Oryza sativa ERDJ3B DnaJ protein ERDJ3B [B9FHF3]

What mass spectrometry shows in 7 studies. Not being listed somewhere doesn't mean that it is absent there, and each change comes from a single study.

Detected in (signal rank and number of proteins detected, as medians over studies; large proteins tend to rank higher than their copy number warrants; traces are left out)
- seed  no. 1100 of 6000 (1 study)
- leaf (Oryza sativa with Magnaporthe oryzae)  no. 880 of 2300 (1 study)
- leaf  no. 1700 of 6200 (5 studies, 820 to 3300)
- anther  no. 1000 of 2000 (1 study)
- shoot  no. 2500 of 4300 (1 study)
- shoot (Oryza sativa with Rhizoctonia solani)  no. 2700 of 4300 (1 study)

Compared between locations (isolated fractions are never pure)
- Oryza sativa; seed vs leaf: 3.1-fold higher (n=3)